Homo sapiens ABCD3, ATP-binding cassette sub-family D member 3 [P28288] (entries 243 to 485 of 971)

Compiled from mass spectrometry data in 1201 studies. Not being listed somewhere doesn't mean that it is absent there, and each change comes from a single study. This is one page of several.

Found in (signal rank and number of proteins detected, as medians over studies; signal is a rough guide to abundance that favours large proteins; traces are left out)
- MDA-MB-231 cells	no. 1300 of 4500 (33 studies, middle half 930 to 1600)
- breast cell lines	no. 910 of 2300 (1 study)
- liver sinusoidal endothelial cells	no. 1600 of 6800 (1 study)
- differentiated neurons	no. 1100 of 3200 (1 study)
- peripheral blood AML blasts	no. 1400 of 5500 (1 study)
- ME-1 cells	no. 1400 of 5800 (1 study)
- 2-cell embryo	no. 1500 of 6100 (1 study)
- germinal vesicle oocytes	no. 1500 of 6000 (1 study)
- air-liquid interface bronchial epithelial cultures (Homo sapiens with Rhinovirus C)	no. 830 of 1900 (1 study)
- Caco-2 cells	no. 1300 of 4900 (6 studies, 640 to 3000)
- SiHa cells (Homo sapiens with Human papillomavirus type 16)	no. 1200 of 3900 (1 study)
- podocytes	no. 990 of 2700 (2 studies, 820 to 1200)
- RD cells	no. 1700 of 7700 (2 studies, 1100 to 2300)
- skin organoid epidermis	no. 1600 of 7100 (1 study)
- telencephalic organoids	no. 1500 of 5900 (1 study)
- brain	no. 1400 of 5100 (3 studies, 480 to 1900)
- SK-MEL-28 cells	no. 1600 of 7000 (2 studies, 1400 to 1900)
- SK-OV-3 cells	no. 1300 of 4400 (4 studies, 880 to 2600)
- lentoid bodies	no. 1800 of 8700 (1 study)
- MCF7 and T47D cells	no. 1700 of 7400 (1 study)
- SW1463 cells	no. 1800 of 8600 (1 study)
- HaCaT cells (Homo sapiens with Human alphaherpesvirus 1)	no. 1500 of 5800 (1 study)
- bladder cancer cell lines	no. 1400 of 4900 (1 study)
- U2OS cells	no. 1400 of 4800 (20 studies, middle half 980 to 1800)
- SW620 cells	no. 1600 of 6500 (5 studies, 990 to 2000)
- KURAMOCHI cells	no. 1400 of 5100 (1 study)
- U251 cells	no. 1500 of 5400 (3 studies, 1300 to 1500)
- OCI-Ly1 cells	no. 1800 of 7900 (1 study)
- ALL-SIL cells	no. 1100 of 3300 (1 study)
- heart left ventricle	no. 1500 of 5500 (3 studies, 1200 to 1800)
- MDA-MB-415 cells	no. 1300 of 4000 (1 study)
- iPSC-derived cardiac cells	no. 1700 of 6800 (1 study)
- HBEC3-KT cells	no. 1400 of 4600 (1 study)
- HepaRG cells	no. 950 of 2200 (3 studies, 660 to 1000)
- KM12L4a cells	no. 1500 of 5600 (1 study)
- C-28/I2 cells	no. 1200 of 3800 (1 study)
- HCCLM3 cells	no. 1500 of 5800 (1 study)
- CD4+ T cells	no. 1800 of 7700 (2 studies, 650 to 2900)
- DLD-1 cells	no. 1300 of 3800 (9 studies, middle half 1100 to 1400)
- hTERT RPE-1 cells	no. 1700 of 7100 (3 studies, 900 to 1700)
- EGI-1 cells	no. 1600 of 5800 (1 study)
- MIA PaCa-2 cells	no. 1500 of 5200 (11 studies, middle half 1200 to 1800)
- A549 cells (Homo sapiens with Influenza B virus)	no. 1500 of 5300 (1 study)
- H292 cells	no. 840 of 1700 (1 study)
- iPSC-derived cortical neurons	no. 1500 of 5500 (2 studies, 900 to 2200)
- 1411H cells	no. 950 of 2100 (1 study)
- OPM-2 cells	no. 1900 of 8100 (1 study)
- cardiac endothelial cells	no. 1900 of 8400 (1 study)
- midbrain organoids	no. 1700 of 6300 (1 study)
- lung	no. 1400 of 4700 (7 studies, 1300 to 2000)
- T47D cells	no. 1200 of 3600 (7 studies, 610 to 1600)
- NCH82 cells	no. 1100 of 2600 (1 study)
- meibomian gland carcinoma cells	no. 1300 of 3800 (1 study)
- RMG-1 cells	no. 1100 of 2500 (1 study)
- HMC3 cells	no. 1900 of 8100 (2 studies, 1500 to 2300)
- AsPC-1 cells	no. 1300 of 4000 (3 studies, 1100 to 2000)
- UPMM3 cells	no. 1200 of 3200 (1 study)
- HPNE cells	no. 1500 of 4900 (1 study)
- U-87 MG cells	no. 1600 of 5400 (2 studies, 1400 to 1700)
- trophoblast stem cells	no. 1500 of 5200 (2 studies, 1100 to 2000)
- gingival fibroblasts (Homo sapiens with Human alphaherpesvirus 1)	no. 1500 of 5200 (1 study)
- esophageal epithelium	no. 1100 of 2500 (1 study)
- IMR-90 cells	no. 1800 of 7500 (1 study)
- craniopharyngioma	no. 1300 of 3600 (1 study)
- MCF10A cells	no. 1600 of 5600 (9 studies, middle half 1400 to 1700)
- LPS141 cells	no. 1700 of 6600 (1 study)
- liver metastasis	no. 1800 of 7000 (1 study)
- SKM-1 cells	no. 1700 of 6000 (1 study)
- LOUCY cells	no. 1300 of 3600 (1 study)
- coronary artery smooth muscle cells	no. 1400 of 4000 (1 study)
- blood outgrowth endothelial cells	no. 2000 of 8300 (1 study)
- skeletal muscle myotubes	no. 1300 of 3400 (2 studies, 1100 to 1400)
- mesenchymal stem cells	no. 1500 of 4800 (4 studies, 1100 to 2100)
- TIG-3 cells	no. 1800 of 6700 (1 study)
- colon mucosa	no. 1300 of 3700 (4 studies, 1100 to 1600)
- pancreatic cancer cells	no. 1700 of 6300 (3 studies, 660 to 1900)
- articular chondrocytes	no. 1900 of 7200 (1 study)
- white matter	no. 1600 of 5200 (2 studies, 1400 to 1700)
- keratinocytes	no. 1400 of 4100 (6 studies, 1200 to 2600)
- KGN cells	no. 1400 of 4100 (3 studies, 1200 to 1900)
- ascending colon	no. 1000 of 2300 (1 study)
- monocytes (Homo sapiens with Zika virus)	no. 1200 of 2800 (1 study)
- NT2-D1 cells	no. 1500 of 4800 (1 study)
- CD8+ CAR-T cells	no. 1800 of 6400 (1 study)
- NUGC cells	no. 1000 of 2200 (1 study)
- HUVEC	no. 1800 of 6300 (6 studies, 720 to 2500)
- THP-1 cells	no. 1500 of 4400 (20 studies, middle half 1200 to 1600)
- liver endothelial cells	no. 2000 of 8400 (1 study)
- cytotrophoblast progenitor cells	no. 1200 of 2900 (1 study)
- SW1710 cells	no. 1100 of 2500 (1 study)
- HFFF-TERT fibroblasts	no. 1900 of 6900 (2 studies, 1500 to 2200)
- MCF7-TR cells	no. 1300 of 3100 (1 study)
- transplanted colon organoids	no. 1500 of 4700 (1 study)
- pancreatic tumor	no. 2000 of 8200 (2 studies, 2000 to 2100)
- iPSC-derived retinal pigment epithelium	no. 1900 of 7600 (1 study)
- HL-60 cells	no. 1700 of 5500 (4 studies, 1500 to 3400)
- neuroepithelial stem cells	no. 1300 of 3200 (1 study)
- cancer cell lines	no. 1900 of 6900 (2 studies, 1800 to 1900)
- nasal mucosa	no. 1400 of 4000 (1 study)
- dermal fibroblasts	no. 1700 of 5700 (9 studies, middle half 1600 to 2400)
- iPSC-derived cardiomyocytes	no. 1800 of 6100 (6 studies, 1500 to 3100)
- HFFF-TERT fibroblasts (Homo sapiens with human cytomegalovirus)	no. 1700 of 5800 (1 study)
- HFFF-TERT fibroblasts (Homo sapiens with Vaccinia virus)	no. 1900 of 6900 (2 studies, 1400 to 2300)
- AC16 cells	no. 1800 of 6500 (2 studies, 1200 to 2500)
- peripheral blood leukemia cells	no. 1700 of 5600 (3 studies, 1500 to 1800)
- testis	no. 1400 of 3900 (2 studies, 1200 to 1600)
- SW480 cells	no. 1900 of 6900 (7 studies, 940 to 2600)
- KG-1a cells	no. 1800 of 6000 (1 study)
- HCC1937 cells	no. 1500 of 4100 (1 study)
- LN-229 cells	no. 1000 of 2000 (2 studies, 560 to 1500)
- THP-1 macrophages	no. 1600 of 4800 (8 studies, middle half 1200 to 2000)
- stratum corneum	no. 1400 of 3500 (1 study)
- Capan-2 cells	no. 1600 of 4900 (1 study)
- OVSAHO cells	no. 1600 of 5000 (1 study)
- THP-1 cells (Homo sapiens with Semliki Forest virus)	no. 1600 of 4900 (1 study)
- skin fibroblasts	no. 1500 of 4100 (7 studies, 810 to 2200)
- A1847 cells	no. 1500 of 4400 (1 study)
- OVCAR-8 cells	no. 1800 of 6300 (2 studies, 1500 to 2200)
- hCMEC/D3 cells	no. 1700 of 5500 (2 studies, 1400 to 2100)
- T24 cells	no. 1800 of 6400 (2 studies, 1800 to 1900)
- SK-HEP-1 cells	no. 1400 of 3600 (1 study)
- Panc-1 cells	no. 1800 of 6200 (6 studies, 380 to 3300)
- MFM223 and MDA-MB-231 cells	no. 1900 of 6900 (1 study)
- RC-K8 cells	no. 2100 of 7800 (1 study)
- prostate cancer organoids	no. 2000 of 7100 (1 study)
- A431 cells	no. 1500 of 4400 (3 studies, 1100 to 1900)
- KG-1 cells	no. 1800 of 6000 (1 study)
- DKFZ-BT66 cells	no. 1800 of 5700 (1 study)
- kidney endothelial cells	no. 2200 of 8500 (1 study)
- HMy2.C1R cells	no. 2100 of 7700 (1 study)
- SNU-387 cells	no. 1900 of 6300 (2 studies, 1800 to 2000)
- A549 cells (Homo sapiens with Severe acute respiratory syndrome coronavirus 2)	no. 1500 of 4100 (4 studies, 1400 to 3000)
- proximal colon	no. 930 of 1600 (1 study)
- pleura	no. 1800 of 5500 (1 study)
- amniotic fluid cells	no. 1200 of 2700 (1 study)
- vertebra bone marrow	no. 1800 of 5400 (1 study)
- Mono-Mac-6 cells	no. 1800 of 6000 (1 study)
- cerebral organoids	no. 1700 of 5400 (7 studies, 230 to 2100)
- PL-21 cells	no. 1800 of 5700 (1 study)
- HFF cells infected with parasites (Toxoplasma gondii with Homo sapiens)	no. 1500 of 4000 (1 study)
- mesangial cells	no. 2000 of 6800 (1 study)
- hippocampal graft (Homo sapiens with Mus musculus)	no. 2100 of 7600 (1 study)
- A549-ACE2 cells	no. 1800 of 5700 (3 studies, 1300 to 2300)
- SK-MEL-2 cells	no. 1900 of 6600 (1 study)
- Expi293F cells	no. 1400 of 3400 (1 study)
- cardiac fibroblasts	no. 1400 of 3200 (2 studies, 1200 to 1500)
- ovarian tumor	no. 2100 of 7300 (3 studies, 1700 to 3200)
- epidermal keratinocytes	no. 1400 of 3400 (2 studies, 950 to 1900)
- A549-ACE2 cells (Homo sapiens with Severe acute respiratory syndrome coronavirus 2)	no. 1800 of 5700 (3 studies, 1400 to 2300)
- A-498 cells	no. 1800 of 5300 (2 studies, 1300 to 2200)
- placental villi (Homo sapiens with Zika virus)	no. 1400 of 3200 (1 study)
- MOLT-16 cells	no. 1400 of 3400 (1 study)
- lung endothelial cells	no. 2200 of 8500 (1 study)
- WM239A cells	no. 2100 of 7200 (1 study)
- UMRC-2 cells	no. 1200 of 2400 (1 study)
- placental villi	no. 1400 of 3200 (1 study)
- SW480 and SW620 cells	no. 1500 of 3700 (1 study)
- LNCaP-abl cells	no. 1100 of 1900 (1 study)
- myoblasts (Homo sapiens with Zika virus)	no. 1400 of 3300 (1 study)
- bronchial epithelial cells (Homo sapiens with Severe acute respiratory syndrome-related coronavirus)	no. 1800 of 5400 (1 study)
- iPSC-derived myoblasts	no. 1900 of 5700 (1 study)
- lung airway cells	no. 950 of 1500 (1 study)
- exocrine pancreas	no. 1900 of 5800 (2 studies, 1700 to 2000)
- bronchial epithelial cells	no. 1800 of 5500 (1 study)
- Huh-7 Lunet cells	no. 1300 of 2700 (1 study)
- neural progenitor cells	no. 2000 of 6500 (4 studies, 1500 to 2400)
- VCaP cells	no. 2000 of 6300 (2 studies, 1900 to 2000)
- placenta barrier model	no. 2100 of 7000 (1 study)
- coronary artery endothelial cells	no. 1700 of 4800 (1 study)
- low-density neutrophils	no. 1400 of 3200 (1 study)
- HaCaT cells	no. 1900 of 5800 (3 studies, 1600 to 2500)
- SUIT-2 cells	no. 1200 of 2500 (1 study)
- LP-1 cells	no. 2300 of 8100 (1 study)
- brain endothelial cells	no. 2300 of 8500 (1 study)
- TEX cells	no. 2100 of 6800 (1 study)
- monocyte-derived macrophages	no. 1900 of 5700 (7 studies, 1400 to 2700)
- endothelial colony forming cells	no. 2300 of 8300 (1 study)
- lymphoblastoid cells	no. 1500 of 3600 (2 studies, 1200 to 1900)
- RKO cells	no. 1800 of 5200 (7 studies, 1000 to 2200)
- cardiac microtissue	no. 1500 of 3300 (1 study)
- distal colon	no. 1000 of 1600 (1 study)
- high-grade glioma	no. 1500 of 3500 (2 studies, 1200 to 1800)
- 1321N1 cells	no. 2600 of 11000 (1 study)
- KBM-7 cells	no. 2200 of 7500 (1 study)
- pelvis	no. 1900 of 5400 (1 study)
- myotubes	no. 1500 of 3700 (2 studies, 1100 to 2000)
- OE19 cells	no. 1500 of 3200 (1 study)
- MelJuSo cells	no. 1800 of 5000 (2 studies, 1500 to 2100)
- tumor pericytes	no. 1900 of 5600 (1 study)
- OCI-AML2 cells	no. 1900 of 5200 (2 studies, 1500 to 2200)
- MNT-1 cells	no. 2000 of 5800 (2 studies, 1600 to 2300)
- SW48 cells	no. 1500 of 3400 (1 study)
- HUVEC-CS cells	no. 2000 of 5900 (1 study)
- A2780 cells	no. 2200 of 7300 (3 studies, 1400 to 2300)
- BxPC-3 cells	no. 1500 of 3300 (3 studies)
- pancreas	no. 2000 of 6200 (3 studies, 1500 to 3100)
- left ventricle	no. 1800 of 5000 (5 studies, 1300 to 3100)
- bone marrow mesenchymal stromal cells	no. 1800 of 4800 (2 studies, 1800 to 1900)
- BJ-5ta cells	no. 2100 of 6400 (1 study)
- U937 cells	no. 2000 of 5800 (5 studies, 1400 to 2400)
- EOL-1 cells	no. 2000 of 5900 (1 study)
- Hs 766T cells	no. 1400 of 2700 (1 study)
- N/TERT keratinocytes	no. 1800 of 4700 (1 study)
- iPS cells	no. 1600 of 3800 (4 studies, 1400 to 2500)
- urine	no. 1200 of 2300 (1 study)
- U1 cells (Homo sapiens with Human immunodeficiency virus 1)	no. 2100 of 6400 (1 study)
- CFPAC-1 cells	no. 1300 of 2300 (1 study)
- HSB-2 cells	no. 1500 of 3300 (1 study)
- colorectal tumor	no. 1700 of 4000 (5 studies, 1300 to 2800)
- induced pluripotent stem cells	no. 2300 of 7700 (15 studies, middle half 1900 to 2800)
- NCI-H2030 cells	no. 2000 of 5600 (2 studies, 1500 to 2500)
- OKF6/TERT1 cells	no. 1700 of 4100 (1 study)
- Flp-In T-REx 293 cells	no. 2400 of 8300 (1 study)
- trophectoderm stem cells	no. 1500 of 3000 (1 study)
- lung alveoli	no. 1100 of 1700 (1 study)
- induced neurons	no. 2200 of 6700 (4 studies, 1900 to 3400)
- prefrontal cortex	no. 2500 of 8500 (1 study)
- HPAC cells	no. 1800 of 4300 (2 studies, 1500 to 2000)
- myoblasts	no. 1600 of 3400 (1 study)
- LX-2 cells	no. 2300 of 7300 (2 studies, 1700 to 2900)
- MM6 cells	no. 2100 of 5900 (1 study)
- AML blasts	no. 2100 of 5800 (2 studies, 1900 to 2200)
- K029A cells	no. 2200 of 6600 (1 study)
- SUM159PT cells	no. 2000 of 5600 (5 studies, 740 to 3100)
- MCF-7 cells	no. 2000 of 5400 (22 studies, middle half 1400 to 2800)
- CaOV3 cells	no. 1900 of 5000 (1 study)
- MOLM-13 cells	no. 2100 of 5800 (3 studies, 980 to 2200)
- sperm	no. 1900 of 5000 (4 studies, 1700 to 3300)
- PC-3 and PC-3M cells	no. 1400 of 2600 (1 study)
- WaGa cells (Homo sapiens with Merkel cell polyomavirus)	no. 1800 of 4200 (1 study)
- sputum	no. 1300 of 2200 (2 studies, 1100 to 1500)
- HEL92.1.7 cells	no. 2100 of 5800 (1 study)
- umbilical vein endothelial cells	no. 2000 of 5600 (4 studies, 1600 to 2400)
- DKFZ-BT40 cells	no. 2100 of 5600 (1 study)
- head and neck squamous cell carcinoma tumor	no. 2600 of 9200 (1 study)
- acute myeloid leukemia cells	no. 1800 of 4300 (1 study)
- hESC-derived organoids	no. 2300 of 7200 (1 study)
- adrenal gland	no. 2200 of 6300 (3 studies, 890 to 2500)
- CD8+ T cells	no. 1500 of 2900 (1 study)
- colon	no. 1800 of 4400 (5 studies, 1200 to 3000)
- bronchial epithelial cells (Homo sapiens with Severe acute respiratory syndrome coronavirus 2)	no. 2000 of 5400 (1 study)
- aortic endothelial cells	no. 2200 of 6100 (2 studies)
- aortic smooth muscle cells	no. 2000 of 5300 (1 study)